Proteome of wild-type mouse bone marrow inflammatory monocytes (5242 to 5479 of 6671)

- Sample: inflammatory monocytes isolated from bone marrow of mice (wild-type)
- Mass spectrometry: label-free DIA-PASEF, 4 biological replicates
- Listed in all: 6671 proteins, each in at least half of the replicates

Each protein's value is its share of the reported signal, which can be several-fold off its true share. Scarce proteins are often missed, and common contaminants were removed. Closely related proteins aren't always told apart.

- Smyd4 (Protein-lysine N-methyltransferase SMYD4)	19 ppm
- Pkn2 (Serine/threonine-protein kinase N2)	19 ppm
- Pdp2 ([Pyruvate dehydrogenase [acetyl-transferring]]-phosphatase 2, mitochondrial)	19 ppm
- Ttyh3 (Protein tweety homolog 3)	19 ppm
- Trmt10a (tRNA methyltransferase 10 homolog A)	19 ppm
- Fam104a (Family with sequence similarity 104, member A)	19 ppm
- Zc3hav1l (Zinc finger CCCH-type antiviral protein 1-like)	19 ppm
- Serhl (Serine hydrolase-like protein)	19 ppm
- Fam117b (Protein FAM117B)	19 ppm
- Kdm5a (Lysine-specific demethylase 5A)	19 ppm
- Xpot (Exportin-T)	19 ppm
- Emc3 (ER membrane protein complex subunit 3)	19 ppm
- Trim11 (E3 ubiquitin-protein ligase TRIM11)	19 ppm
- Neurl4 (Neuralized-like protein 4)	19 ppm
- Cnn3 (Calponin-3)	19 ppm
- Carnmt1 (Carnosine N-methyltransferase)	19 ppm
- Acbd5 (Acyl-CoA-binding domain-containing protein 5)	19 ppm
- Xpo4 (Exportin-4)	19 ppm
- Gbp2 (Guanylate-binding protein 2)	19 ppm
- Sntb2 (Beta-2-syntrophin)	19 ppm
- Nde1 (Nuclear distribution protein nudE homolog 1)	19 ppm
- Nmt2 (Glycylpeptide N-tetradecanoyltransferase 2)	19 ppm
- Pgm2l1 (Glucose 1,6-bisphosphate synthase)	19 ppm
- Cog6 (Conserved oligomeric Golgi complex subunit 6)	19 ppm
- Cep72 (Centrosomal protein of 72 kDa)	19 ppm
- Zfc3h1 (Zinc finger, C3H1-type containing)	19 ppm
- Mgll (Monoglyceride lipase)	19 ppm
- Cltb (Clathrin light chain B)	19 ppm
- Wdr81 (WD repeat-containing protein 81)	19 ppm
- Nck2 (Cytoplasmic protein NCK2)	19 ppm
- Wdr53 (WD repeat-containing protein 53)	19 ppm
- Snx18 (Sorting nexin-18)	19 ppm
- Mars2 (Methionine--tRNA ligase, mitochondrial)	19 ppm
- Gfi1b (Zinc finger protein Gfi-1b)	19 ppm
- Cenpq (Centromere protein Q)	19 ppm
- Jmjd6 (Bifunctional arginine demethylase and lysyl-hydroxylase JMJD6)	19 ppm
- Oxnad1 (Oxidoreductase NAD-binding domain-containing protein 1)	19 ppm
- Cdan1 (Codanin-1)	19 ppm
- Ptpn9 (Tyrosine-protein phosphatase non-receptor type 9)	19 ppm
- Hemgn (Hemogen)	19 ppm
- Usp22 (Ubiquitin carboxyl-terminal hydrolase 22)	19 ppm
- Fam151b (Protein FAM151B)	19 ppm
- Erg (Transcriptional regulator ERG)	19 ppm
- Ndufb9 (NADH dehydrogenase [ubiquinone] 1 beta subcomplex subunit 9)	19 ppm
- Slc7a1 (High affinity cationic amino acid transporter 1)	19 ppm
- Mnt (Max-binding protein MNT)	19 ppm
- Cfap36 (Cilia- and flagella-associated protein 36)	19 ppm
- Camsap2 (Calmodulin-regulated spectrin-associated protein 2)	19 ppm
- Isg20 (Interferon-stimulated gene 20 kDa protein)	19 ppm
- Ydjc (Carbohydrate deacetylase)	19 ppm
- Nkapd1 (NKAP domain containing 1)	19 ppm
- Pilra (Paired immunoglobulin-like type 2 receptor alpha)	19 ppm
- Limk2 (LIM domain kinase 2)	19 ppm
- Bloc1s6 (Biogenesis of lysosome-related organelles complex 1 subunit 6)	19 ppm
- Focad (Focadhesin)	19 ppm
- Dnmt3b (DNA (cytosine-5)-methyltransferase 3B)	19 ppm
- Hddc2 (5'-deoxynucleotidase HDDC2)	19 ppm
- Fuca2 (Plasma alpha-L-fucosidase)	19 ppm
- Eeig2 (EEIG family member 2)	19 ppm
- Ice1 (Little elongation complex subunit 1)	19 ppm
- Pla2g15 (Lysosomal phospholipase A and acyltransferase)	19 ppm
- Rab11fip5 (Rab11 family-interacting protein 5)	19 ppm
- Orc3 (Origin recognition complex subunit 3)	19 ppm
- Ptp4a1 (Protein tyrosine phosphatase type IVA 1)	19 ppm
- Mmut (Methylmalonyl-CoA mutase, mitochondrial)	19 ppm
- Otulinl (Inactive ubiquitin thioesterase OTULINL)	19 ppm
- Cep135 (Centrosomal protein of 135 kDa)	19 ppm
- Sh3tc1 (SH3 domain and tetratricopeptide repeats 1)	19 ppm
- Sh3glb1 (Endophilin-B1)	19 ppm
- Slc8a1 (Sodium/calcium exchanger 1)	19 ppm
- Slc2a1 (Solute carrier family 2, facilitated glucose transporter member 1)	18 ppm
- Fos (Protein c-Fos)	18 ppm
- Vrk3 (Serine/threonine-protein kinase VRK3)	18 ppm
- Kyat3 (Kynurenine--oxoglutarate transaminase 3)	18 ppm
- Mllt10 (Protein AF-10)	18 ppm
- Ghdc (GH3 domain-containing protein)	18 ppm
- Zfp874b (Regulator of sex-limitation candidate 16)	18 ppm
- Rabl2 (Rab-like protein 2A)	18 ppm
- Cenpt (Centromere protein T)	18 ppm
- Specc1l (Cytospin-A)	18 ppm
- Dennd1c (DENN domain-containing protein 1C)	18 ppm
- Znf280c (Zinc finger protein 280C)	18 ppm
- Dok2 (Docking protein 2)	18 ppm
- Polr1g (DNA-directed RNA polymerase I subunit RPA34)	18 ppm
- Alkbh5 (RNA demethylase ALKBH5)	18 ppm
- Cald1 (Caldesmon 1)	18 ppm
- Steep1 (STING ER exit protein)	18 ppm
- Prpsap2 (Phosphoribosyl pyrophosphate synthase-associated protein 2)	18 ppm
- Rnf185 (E3 ubiquitin-protein ligase RNF185)	18 ppm
- Rap1gap2 (Rap1 GTPase-activating protein 2)	18 ppm
- Zmym5 (Zinc finger MYM-type protein 5)	18 ppm
- Msrb2 (Methionine-R-sulfoxide reductase B2, mitochondrial)	18 ppm
- Chpf2 (Hexosyltransferase)	18 ppm
- Smad1 (Mothers against decapentaplegic homolog 1)	18 ppm
- Chd2 (Chromodomain-helicase-DNA-binding protein 2)	18 ppm
- Ggct (Gamma-glutamylcyclotransferase)	18 ppm
- Wdr13 (WD repeat-containing protein 13)	18 ppm
- Adck2 (Uncharacterized aarF domain-containing protein kinase 2)	18 ppm
- Nfatc2 (Nuclear factor of activated T-cells, cytoplasmic 2)	18 ppm
- Abi3 (ABI gene family member 3)	18 ppm
- Ubxn4 (UBX domain-containing protein 4)	18 ppm
- Med27 (Mediator of RNA polymerase II transcription subunit 27)	18 ppm
- Zc3h12a (Endoribonuclease ZC3H12A)	18 ppm
- Slc1a5 (Amino acid transporter)	18 ppm
- Mrtfb (Myocardin-related transcription factor B)	18 ppm
- Pdcd2 (Programmed cell death protein 2)	18 ppm
- Gadd45gip1 (Large ribosomal subunit protein mL64)	18 ppm
- Rnf115 (E3 ubiquitin-protein ligase RNF115)	18 ppm
- Tlr7 (Toll-like receptor 7)	18 ppm
- Ap1s2 (AP-1 complex subunit sigma-2)	18 ppm
- Grsf1 (G-rich sequence factor 1)	18 ppm
- Mrps35 (Small ribosomal subunit protein mS35)	18 ppm
- Gk (Glycerol kinase)	18 ppm
- Tox4 (TOX high mobility group box family member 4)	18 ppm
- Nsun4 (5-cytosine rRNA methyltransferase NSUN4)	18 ppm
- Ppfibp1 (Liprin-beta-1)	18 ppm
- Itprip (Inositol 1,4,5-trisphosphate receptor-interacting protein)	18 ppm
- Commd1 (COMM domain-containing protein 1)	18 ppm
- Agfg2 (Arf-GAP domain and FG repeat-containing protein 2)	18 ppm
- Pitpnm1 (Membrane-associated phosphatidylinositol transfer protein 1)	18 ppm
- Slx4ip (Protein SLX4IP)	18 ppm
- Mnd1 (Meiotic nuclear division protein 1 homolog)	18 ppm
- Exosc2 (Exosome complex component RRP4)	18 ppm
- Dapk3 (Death-associated protein kinase 3)	18 ppm
- Pld3 (5'-3' exonuclease PLD3)	18 ppm
- Znf346 (Zinc finger protein 346)	18 ppm
- Zbtb2 (Zinc finger and BTB domain containing 2)	18 ppm
- Dtnbp1 (Dysbindin)	18 ppm
- Atp2c1 (Calcium-transporting ATPase type 2C member 1)	18 ppm
- Chmp2b (Charged multivesicular body protein 2b)	18 ppm
- Saal1 (Protein SAAL1)	18 ppm
- Zfyve21 (Zinc finger FYVE domain-containing protein 21)	18 ppm
- Xrcc3 (DNA repair protein XRCC3)	18 ppm
- Iqsec1 (IQ motif and SEC7 domain-containing protein 1)	18 ppm
- Gramd1a (Protein Aster-A)	18 ppm
- Zfp358 (Zinc finger protein 358)	18 ppm
- Zkscan3 (Zinc finger protein with KRAB and SCAN domains 3)	18 ppm
- Drap1 (Dr1-associated corepressor)	18 ppm
- Zc2hc1a (Zinc finger C2HC domain-containing protein 1A)	18 ppm
- Ppm1h (Protein phosphatase 1H)	18 ppm
- Uxs1 (UDP-glucuronic acid decarboxylase 1)	18 ppm
- Znf568 (Zinc finger protein 568)	18 ppm
- Bpgm (Bisphosphoglycerate mutase)	18 ppm
- Aldoc (Fructose-bisphosphate aldolase C)	18 ppm
- Vps37a (Vacuolar protein sorting-associated protein 37A)	18 ppm
- Idi1 (Isopentenyl-diphosphate Delta-isomerase 1)	18 ppm
- Mcm9 (DNA helicase MCM9)	18 ppm
- Cpne2 (Copine-2)	18 ppm
- Mgrn1 (E3 ubiquitin-protein ligase MGRN1)	18 ppm
- Strip1 (Striatin-interacting protein 1)	18 ppm
- Eif2ak3 (Eukaryotic translation initiation factor 2-alpha kinase 3)	18 ppm
- Eipr1 (EARP and GARP complex-interacting protein 1)	18 ppm
- Vamp3 (Vesicle-associated membrane protein 3)	18 ppm
- Skp2 (S-phase kinase-associated protein 2)	18 ppm
- Dhx40 (Probable ATP-dependent RNA helicase DHX40)	18 ppm
- Bscl2 (Seipin)	18 ppm
- Med9 (Mediator of RNA polymerase II transcription subunit 9)	18 ppm
- Wdr59 (GATOR2 complex protein WDR59)	18 ppm
- Prorsd1 (Prolyl-tRNA synthetase associated domain-containing protein 1)	18 ppm
- Cnot6 (CCR4-NOT transcription complex subunit 6)	18 ppm
- Cavin1 (Caveolae-associated protein 1)	18 ppm
- Alg14 (UDP-N-acetylglucosamine transferase subunit ALG14)	18 ppm
- 9130019O22Rik (RIKEN cDNA 9130019O22 gene)	18 ppm
- Rmc1 (Regulator of MON1-CCZ1 complex)	18 ppm
- Klhl25 (Kelch-like protein 25)	18 ppm
- Tiam2 (Rho guanine nucleotide exchange factor TIAM2)	18 ppm
- Gse1 (Genetic suppressor element 1)	18 ppm
- Fcn2 (Ficolin-2)	18 ppm
- Bst2 (Bone marrow stromal antigen 2)	18 ppm
- Helz (Probable helicase with zinc finger domain)	18 ppm
- Rab33b (Ras-related protein Rab-33B)	18 ppm
- Slc2a3 (Solute carrier family 2, facilitated glucose transporter member 3)	18 ppm
- Dgkg (Diacylglycerol kinase gamma)	18 ppm
- Acsl3 (Fatty acid CoA ligase Acsl3)	18 ppm
- Dph1 (2-(3-amino-3-carboxypropyl)histidine synthase subunit 1)	18 ppm
- Sipa1l3 (Signal-induced proliferation-associated 1-like protein 3)	18 ppm
- Patl1 (Protein PAT1 homolog 1)	18 ppm
- Dop1b (Protein DOP1B)	18 ppm
- Comt (Catechol O-methyltransferase)	18 ppm
- Znf800 (Zinc finger protein 800)	18 ppm
- Bard1 (BRCA1-associated RING domain protein 1)	17 ppm
- Cox15 (Heme A synthase COX15)	17 ppm
- Tgoln1/Tgoln2 (Trans-Golgi network integral membrane protein 1)	17 ppm
- Dph2 (2-(3-amino-3-carboxypropyl)histidine synthase subunit 2)	17 ppm
- Mlxip (MLX-interacting protein)	17 ppm
- Llph (Protein LLP homolog)	17 ppm
- Yrdc (Threonylcarbamoyl-AMP synthase)	17 ppm
- Dennd6a (Protein DENND6A)	17 ppm
- Mis18a (Protein Mis18-alpha)	17 ppm
- Fem1c (Protein fem-1 homolog C)	17 ppm
- Ncbp3 (Nuclear cap-binding protein subunit 3)	17 ppm
- Setd7 (Histone-lysine N-methyltransferase SETD7)	17 ppm
- Sema4b (Semaphorin-4B)	17 ppm
- Ankmy2 (Ankyrin repeat and MYND domain-containing protein 2)	17 ppm
- Med10 (Mediator of RNA polymerase II transcription subunit 10)	17 ppm
- Sccpdh (Saccharopine dehydrogenase-like oxidoreductase)	17 ppm
- Nfatc1 (Nuclear factor of activated T-cells, cytoplasmic 1)	17 ppm
- Msl3 (MSL complex subunit 3)	17 ppm
- Cutc (Copper homeostasis protein cutC homolog)	17 ppm
- Serpina3k (Serine (or cysteine) peptidase inhibitor, clade A, member 3K)	17 ppm
- Mrps2 (Small ribosomal subunit protein uS2m)	17 ppm
- Gpsm2 (G-protein-signaling modulator 2)	17 ppm
- Polr3e (DNA-directed RNA polymerase III subunit RPC5)	17 ppm
- Pex3 (Peroxisomal biogenesis factor 3)	17 ppm
- Fn3krp (Ketosamine-3-kinase)	17 ppm
- Ufsp2 (Ufm1-specific protease 2)	17 ppm
- Zfp169 (Zinc finger protein 169)	17 ppm
- Gkap1 (G kinase-anchoring protein 1)	17 ppm
- C1rl (Complement C1r subcomponent-like protein)	17 ppm
- Rabep1 (Rab GTPase-binding effector protein 1)	17 ppm
- Clpb (Mitochondrial disaggregase)	17 ppm
- Ppp1r37 (Protein phosphatase 1 regulatory subunit 37)	17 ppm
- Trappc9 (Trafficking protein particle complex subunit 9)	17 ppm
- Rpap2 (Putative RNA polymerase II subunit B1 CTD phosphatase Rpap2)	17 ppm
- Dis3l (DIS3-like exonuclease 1)	17 ppm
- Dcaf5 (DDB1- and CUL4-associated factor 5)	17 ppm
- Cfl2 (Cofilin-2)	17 ppm
- Dtd2 (D-aminoacyl-tRNA deacylase 2)	17 ppm
- Tnpo2 (Transportin-2)	17 ppm
- Mprip (Myosin phosphatase Rho interacting protein)	17 ppm
- Inip (SOSS complex subunit C)	17 ppm
- Serpina1b (Alpha-1-antitrypsin 1-2)	17 ppm
- Washc1 (WASH complex subunit 1)	17 ppm
- Iap (IgE-binding protein)	17 ppm
- Dcaf6 (DDB1- and CUL4-associated factor 6)	17 ppm
- Bloc1s4 (Biogenesis of lysosome-related organelles complex 1 subunit 4)	17 ppm
- Zdhhc21 (Palmitoyltransferase ZDHHC21)	17 ppm
- Plekhg1 (Pleckstrin homology domain containing, family G (with RhoGef domain) member 1)	17 ppm
- Retreg3 (Reticulophagy regulator 3)	17 ppm
- Pex6 (Peroxisomal ATPase PEX6)	17 ppm
- Ufm1 (Ubiquitin-fold modifier 1)	17 ppm
- Homer3 (Homer protein homolog 3)	17 ppm
- Srprb (Signal recognition particle receptor subunit beta)	17 ppm
- Hsd17b7 (3-keto-steroid reductase/17-beta-hydroxysteroid dehydrogenase 7)	17 ppm
- Rtel1 (Regulator of telomere elongation helicase 1)	17 ppm
- Pex13 (Peroxisomal membrane protein PEX13)	17 ppm
- Gins1 (DNA replication complex GINS protein PSF1)	17 ppm
- Mindy3 (Ubiquitin carboxyl-terminal hydrolase MINDY-3)	17 ppm